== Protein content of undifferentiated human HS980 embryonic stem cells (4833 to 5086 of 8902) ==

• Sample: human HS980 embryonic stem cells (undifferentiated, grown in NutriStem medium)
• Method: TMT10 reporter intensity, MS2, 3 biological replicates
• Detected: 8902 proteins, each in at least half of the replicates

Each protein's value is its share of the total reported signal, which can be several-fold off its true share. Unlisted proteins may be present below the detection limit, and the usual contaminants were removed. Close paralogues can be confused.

UAP56-interacting factor (FYTTD1): 36 ppm; Phosphorylase b kinase regulatory subunit alpha, liver isoform (PHKA2): 36 ppm; G2 and S phase-expressed protein 1 (GTSE1): 36 ppm; Homer protein homolog 3 (HOMER3): 36 ppm; Gasdermin-E (GSDME): 36 ppm; Target of Myb1 membrane trafficking protein (TOM1): 36 ppm; PAN2-PAN3 deadenylation complex subunit PAN3 (PAN3): 36 ppm; Trafficking protein particle complex subunit 5 (TRAPPC5): 36 ppm; Etoposide-induced protein 2.4 homolog (EI24): 36 ppm; Protein tweety homolog 3 (TTYH3): 36 ppm; Protein KHNYN (KHNYN): 36 ppm; Oligosaccharyltransferase complex subunit OSTC (OSTC): 36 ppm; Ubiquitin-like protein ATG12 (ATG12): 36 ppm; Anoctamin-6 (ANO6): 36 ppm; COP9 signalosome complex subunit 8 (COPS8): 36 ppm; Abl interactor 1 (ABI1): 35 ppm; BCL2/adenovirus E1B 19 kDa protein-interacting protein 2 (BNIP2): 35 ppm; Phosducin-like protein (PDCL): 35 ppm; Septin-5 (SEPTIN5): 35 ppm; Kelch domain-containing protein 4 (KLHDC4): 35 ppm; Adaptin ear-binding coat-associated protein 2 (NECAP2): 35 ppm.
Guanine nucleotide-binding protein G(I)/G(S)/G(T) subunit beta-2 (GNB2): 35 ppm; Capping protein, Arp2/3 and myosin-I linker protein 2 (CARMIL2): 35 ppm; Prostaglandin F2 receptor negative regulator (PTGFRN): 35 ppm; PDZ domain-containing protein 8 (PDZD8): 35 ppm; Protein FAM83G (FAM83G): 35 ppm; Phosphatidate phosphatase LPIN2 (LPIN2): 35 ppm; Protein Dr1 (DR1): 35 ppm; A-kinase anchor protein 11 (AKAP11): 35 ppm; CUB domain-containing protein 1 (CDCP1): 35 ppm; Ras-related protein Rab-3D (RAB3D): 35 ppm; Xaa-Arg dipeptidase (PM20D2): 35 ppm; Nuclear receptor coactivator 3 (NCOA3): 35 ppm; Nocturnin (NOCT): 35 ppm; G-protein-signaling modulator 1 (GPSM1): 35 ppm; Lathosterol oxidase (SC5D): 35 ppm; Fructosamine-3-kinase (FN3K): 35 ppm; Small integral membrane protein 20 (SMIM20): 35 ppm; Protein FAM222B (FAM222B): 35 ppm; A disintegrin and metalloproteinase with thrombospondin motifs 1 (ADAMTS1): 35 ppm; H/ACA ribonucleoprotein complex non-core subunit NAF1 (NAF1): 35 ppm; Phospholipid transfer protein (PLTP): 35 ppm.
5'-nucleotidase domain-containing protein 3 (NT5DC3): 35 ppm; Adipogenesis regulatory factor (ADIRF): 35 ppm; Transcription factor Sp1 (SP1): 35 ppm; Immunoglobulin superfamily member 1 (IGSF1): 35 ppm; Transmembrane protein 201 (TMEM201): 35 ppm; Protein TANC2 (TANC2): 35 ppm; Sorting nexin-7 (SNX7): 35 ppm; 6-pyruvoyl tetrahydrobiopterin synthase (PTS): 35 ppm; Zinc finger protein 143 (ZNF143): 35 ppm; H(+)/Cl(-) exchange transporter 3 (CLCN3): 35 ppm; Breast cancer type 1 susceptibility protein (BRCA1): 35 ppm; 40-kDa huntingtin-associated protein (F8A1): 35 ppm; Attractin (ATRN): 35 ppm; Serine/threonine-protein phosphatase 6 regulatory subunit 2 (PPP6R2): 35 ppm; CDP-diacylglycerol--inositol 3-phosphatidyltransferase (CDIPT): 35 ppm; Ras-related protein Rab-20 (RAB20): 35 ppm; Glutamate-rich protein 1 (ERICH1): 35 ppm; Prostaglandin reductase 2 (PTGR2): 35 ppm; Adenomatous polyposis coli protein (APC): 35 ppm; DNA-binding protein inhibitor ID-1 (ID1): 35 ppm; Growth factor receptor-bound protein 7 (GRB7): 35 ppm.
Tubulin alpha-1B chain (TUBA1B): 35 ppm; Protein disulfide isomerase CRELD2 (CRELD2): 35 ppm; Corrinoid adenosyltransferase MMAB (MMAB): 35 ppm; cGMP-dependent protein kinase 1 (PRKG1): 35 ppm; Cell division control protein 6 homolog (CDC6): 35 ppm; Probable RNA-binding protein EIF1AD (EIF1AD): 35 ppm; Oxysterol-binding protein-related protein 5 (OSBPL5): 35 ppm; Carbohydrate sulfotransferase 14 (CHST14): 35 ppm; Protein FRA10AC1 (FRA10AC1): 35 ppm; E3 ubiquitin-protein ligase RNF126 (RNF126): 35 ppm; Kunitz-type protease inhibitor 2 (SPINT2): 35 ppm; Sodium/potassium-transporting ATPase subunit alpha-2 (ATP1A2): 35 ppm; Glucocorticoid receptor (NR3C1): 34 ppm; MBT domain-containing protein 1 (MBTD1): 34 ppm; WD repeat-containing protein 91 (WDR91): 34 ppm; Transcription factor SOX-11 (SOX11): 34 ppm; Telomeric repeat-binding factor 2 (TERF2): 34 ppm; Ester hydrolase C11orf54 (C11orf54): 34 ppm; DNA damage-binding protein 2 (DDB2): 34 ppm; Large ribosomal subunit protein mL51 (MRPL51): 34 ppm; Alpha-ketoglutarate dehydrogenase component 4 (KGD4): 34 ppm.
Putative RNA-binding protein 15B (RBM15B): 34 ppm; Inactive rhomboid protein 1 (RHBDF1): 34 ppm; Protein NDRG2 (NDRG2): 34 ppm; Guanine nucleotide-binding protein subunit beta-like protein 1 (GNB1L): 34 ppm; PAX3- and PAX7-binding protein 1 (PAXBP1): 34 ppm; BolA-like protein 3 (BOLA3): 34 ppm; Transmembrane emp24 domain-containing protein 4 (TMED4): 34 ppm; Sterol regulatory element-binding protein 2 (SREBF2): 34 ppm; Collagen alpha-1(XIV) chain (COL14A1): 34 ppm; ADP/ATP translocase 1 (SLC25A4): 34 ppm; Palmitoyltransferase ZDHHC3 (ZDHHC3): 34 ppm; Guanine nucleotide-binding protein subunit alpha-12 (GNA12): 34 ppm; E3 ubiquitin-protein ligase RNF31 (RNF31): 34 ppm; Katanin p60 ATPase-containing subunit A1 (KATNA1): 34 ppm; DNA topoisomerase 3-alpha (TOP3A): 34 ppm; Transcription factor SOX-13 (SOX13): 34 ppm; Serine/threonine-protein kinase tousled-like 1 (TLK1): 34 ppm; Gem-associated protein 8 (GEMIN8): 34 ppm; Coiled-coil domain-containing protein 91 (CCDC91): 34 ppm; Trafficking protein particle complex subunit 2-like protein (TRAPPC2L): 34 ppm; Tubulin beta-4A chain (TUBB4A): 34 ppm.
Kelch-like protein 25 (KLHL25): 34 ppm; Non-structural maintenance of chromosomes element 3 homolog (NSMCE3): 34 ppm; NADH dehydrogenase [ubiquinone] 1 alpha subcomplex subunit 5 (NDUFA5): 34 ppm; Ras association domain-containing protein 2 (RASSF2): 34 ppm; Transcription elongation factor A protein-like 2 (TCEAL2): 34 ppm; Transforming growth factor-beta receptor-associated protein 1 (TGFBRAP1): 34 ppm; RNA-binding protein 38 (RBM38/RBM24): 34 ppm; E3 ubiquitin-protein ligase AMFR (AMFR): 34 ppm; E3 ubiquitin-protein ligase RNF220 (RNF220): 34 ppm; Vesicle transport protein USE1 (USE1): 34 ppm; S-adenosyl-L-methionine-dependent tRNA 4-demethylwyosine synthase TYW1 (TYW1/TYW1B): 34 ppm; GATA zinc finger domain-containing protein 1 (GATAD1): 34 ppm; N-acetylglucosamine-1-phosphotransferase subunits alpha/beta (GNPTAB): 34 ppm; Protein DPCD (DPCD): 34 ppm; Tumor necrosis factor receptor superfamily member 6 (FAS): 34 ppm; Syntaxin-12 (STX12): 34 ppm; E3 ubiquitin-protein ligase TRIM13 (TRIM13): 34 ppm; Testis-specific Y-encoded-like protein 1 (TSPYL1): 34 ppm; Phosphatidylinositol-3-phosphate phosphatase MTMR1 (MTMR1): 34 ppm; Protein-lysine 6-oxidase (LOX): 34 ppm; Chromatin modification-related protein MEAF6 (MEAF6): 34 ppm.
Amine oxidase [flavin-containing] B (MAOB): 34 ppm; Ankyrin repeat and MYND domain-containing protein 2 (ANKMY2): 34 ppm; SEC14-like protein 1 (SEC14L1): 34 ppm; Monocarboxylate transporter 4 (SLC16A3): 33 ppm; Zinc finger protein 579 (ZNF579): 33 ppm; Tyrosine-protein kinase ABL1 (ABL1): 33 ppm; Sodium/potassium-transporting ATPase subunit alpha-3 (ATP1A3): 33 ppm; Intraflagellar transport protein 172 homolog (IFT172): 33 ppm; Uncharacterized protein CXorf38 (CXorf38): 33 ppm; Fibroblast growth factor receptor 1 (FGFR1): 33 ppm; Ankyrin-1 (ANK1): 33 ppm; Glucose-induced degradation protein 4 homolog (GID4): 33 ppm; Bis(5'-nucleosyl)-tetraphosphatase [asymmetrical] (NUDT2): 33 ppm; Ubiquitin/ISG15-conjugating enzyme E2 L6 (UBE2L6): 33 ppm; Surfeit locus protein 1 (SURF1): 33 ppm; Serine/threonine-protein kinase Nek7 (NEK7): 33 ppm; Baculoviral IAP repeat-containing protein 2 (BIRC2): 33 ppm; BTB/POZ domain-containing protein KCTD3 (KCTD3): 33 ppm; Protein kinase C eta type (PRKCH): 33 ppm; Large ribosomal subunit protein mL64 (GADD45GIP1): 33 ppm; Epsin-2 (EPN2): 33 ppm.
Calcium-dependent secretion activator 1 (CADPS): 33 ppm; Ephrin-B1 (EFNB1): 33 ppm; Geranylgeranyl transferase type-1 subunit beta (PGGT1B): 33 ppm; ARL14 effector protein (ARL14EP): 33 ppm; Ras-related protein Rab-32 (RAB32): 33 ppm; Choline dehydrogenase, mitochondrial (CHDH): 33 ppm; Transcription factor 7-like 1 (TCF7L1): 33 ppm; Collectin-12 (COLEC12): 33 ppm; Tudor domain-containing protein 7 (TDRD7): 33 ppm; Endogenous retrovirus group K3 member 1 (ERVK3-1): 33 ppm; Follistatin (FST): 33 ppm; Sororin (CDCA5): 33 ppm; DDRGK domain-containing protein 1 (DDRGK1): 33 ppm; Protein-L-histidine N-pros-methyltransferase (METTL9): 33 ppm; Insulin receptor substrate 2 (IRS2): 33 ppm; mRNA decay activator protein ZFP36L1 (ZFP36L1): 33 ppm; Cell cycle checkpoint protein RAD17 (RAD17): 33 ppm; Frizzled-8 (FZD8): 33 ppm; Glycoprotein hormones alpha chain (CGA): 33 ppm; Ashwin (C2orf49): 33 ppm; Mitogen-activated protein kinase kinase kinase 2 (MAP3K2): 33 ppm.
mRNA-decapping enzyme 1A (DCP1A): 33 ppm; Conserved oligomeric Golgi complex subunit 8 (COG8): 33 ppm; Kelch repeat and BTB domain-containing protein 8 (KBTBD8): 33 ppm; Probable tRNA(His) guanylyltransferase (THG1L): 33 ppm; Ubiquilin-4 (UBQLN4): 33 ppm; Ankyrin repeat domain-containing protein 35 (ANKRD35): 33 ppm; Ectopic P granules protein 5 homolog (EPG5): 33 ppm; 5-aminolevulinate synthase, non-specific, mitochondrial (ALAS1): 33 ppm; Gasdermin-D (GSDMD): 33 ppm; Ribosomal protein S6 kinase delta-1 (RPS6KC1): 33 ppm; Diphthine--ammonia ligase (DPH6): 33 ppm; T-complex protein 11-like protein 1 (TCP11L1): 33 ppm; Zinc finger FYVE domain-containing protein 9 (ZFYVE9): 33 ppm; Guanine nucleotide-binding protein G(o) subunit alpha (GNAO1): 33 ppm; TBC1 domain family member 22B (TBC1D22B): 33 ppm; Histone-lysine N-methyltransferase SMYD3 (SMYD3): 33 ppm; Dual specificity protein kinase CLK3 (CLK3): 33 ppm; F-box/LRR-repeat protein 19 (FBXL19): 33 ppm; Lysosomal phospholipase A and acyltransferase (PLA2G15): 33 ppm; Lambda-crystallin homolog (CRYL1): 33 ppm; Fidgetin-like protein 1 (FIGNL1): 33 ppm.
Protein SCO1 homolog, mitochondrial (SCO1): 33 ppm; Nuclear factor of activated T-cells 5 (NFAT5): 33 ppm; UPF0711 protein C18orf21 (C18orf21): 33 ppm; Phosphatidylinositol 4-phosphate 5-kinase type-1 gamma (PIP5K1C): 33 ppm; Lon protease homolog 2, peroxisomal (LONP2): 33 ppm; Matrix metalloproteinase-15 (MMP15): 33 ppm; KH domain-containing, RNA-binding, signal transduction-associated protein 3 (KHDRBS3): 33 ppm; Transcription factor Dp-1 (TFDP1): 33 ppm; Ubiquitin thioesterase otulin (OTULIN): 33 ppm; Beta-citrylglutamate synthase B (RIMKLB): 33 ppm; Centrosomal protein of 41 kDa (CEP41): 33 ppm; Cerebellar degeneration-related protein 2-like (CDR2L): 33 ppm; Atrophin-1 (ATN1): 33 ppm; Rap guanine nucleotide exchange factor 6 (RAPGEF6): 33 ppm; Lipid scramblase CLPTM1L (CLPTM1L): 32 ppm; Kin of IRRE-like protein 1 (KIRREL1): 32 ppm; Protein regulator of cytokinesis 1 (PRC1): 32 ppm; Desmin (DES): 32 ppm; Protein FAM133B (FAM133B/FAM133A): 32 ppm; RNA polymerase II elongation factor ELL (ELL): 32 ppm; Pleckstrin homology domain-containing family M member 2 (PLEKHM2): 32 ppm.
Interferon-induced protein with tetratricopeptide repeats 5 (IFIT5): 32 ppm; Transcription factor AP-2-alpha (TFAP2A): 32 ppm; EGF-like repeat and discoidin I-like domain-containing protein 3 (EDIL3): 32 ppm; Death-associated protein 1 (DAP): 32 ppm; 5'(3')-deoxyribonucleotidase, cytosolic type (NT5C): 32 ppm; Coiled-coil domain-containing protein 90B, mitochondrial (CCDC90B): 32 ppm; Stonin-2 (STON2): 32 ppm; Pre-mRNA-splicing factor CWC25 homolog (CWC25): 32 ppm; Galactosylgalactosylxylosylprotein 3-beta-glucuronosyltransferase 3 (B3GAT3): 32 ppm; Signal peptide peptidase-like 2A (SPPL2A): 32 ppm; DNA repair and recombination protein RAD54B (RAD54B): 32 ppm; Elongator complex protein 6 (ELP6): 32 ppm; AP-1 complex subunit sigma-1A (AP1S1): 32 ppm; Dystrobrevin alpha (DTNA): 32 ppm; Protein phosphatase EYA3 (EYA3): 32 ppm; Protein YIPF3 (YIPF3): 32 ppm; RAB6-interacting golgin (GORAB): 32 ppm; RanBP-type and C3HC4-type zinc finger-containing protein 1 (RBCK1): 32 ppm; DNA polymerase beta (POLB): 32 ppm; Selenocysteine lyase (SCLY): 32 ppm; GEM-interacting protein (GMIP): 32 ppm.
Protein max (MAX): 32 ppm; E3 ubiquitin-protein transferase RMND5B (RMND5B): 32 ppm; Transmembrane emp24 domain-containing protein 3 (TMED3): 32 ppm; Centrosomal protein of 78 kDa (CEP78): 32 ppm; FERM, ARHGEF and pleckstrin domain-containing protein 2 (FARP2): 32 ppm; Palmitoyltransferase ZDHHC17 (ZDHHC17): 32 ppm; EMILIN-1 (EMILIN1): 32 ppm; Pseudouridine-5'-phosphatase (PUDP): 32 ppm; Growth/differentiation factor 3 (GDF3): 32 ppm; Protein canopy homolog 4 (CNPY4): 32 ppm; Suppressor of tumorigenicity 14 protein (ST14): 32 ppm; Multiple myeloma tumor-associated protein 2 (MMTAG2): 32 ppm; Dickkopf-related protein 1 (DKK1): 32 ppm; RNA ligase 1 (RLIG1): 32 ppm; Phosphorylase b kinase regulatory subunit alpha, skeletal muscle isoform (PHKA1): 32 ppm; TGF-beta receptor type-1 (TGFBR1): 32 ppm; Histone-lysine N-methyltransferase 2B (KMT2B): 32 ppm; Alpha-tocopherol transfer protein-like (TTPAL): 32 ppm; Zinc finger protein 611 (ZNF611): 32 ppm; calcium/calmodulin-dependent protein kinase (CAMK2G): 32 ppm; Complex I assembly factor TIMMDC1, mitochondrial (TIMMDC1): 32 ppm.
Monoglyceride lipase (MGLL): 32 ppm; Osteoclast-stimulating factor 1 (OSTF1): 32 ppm.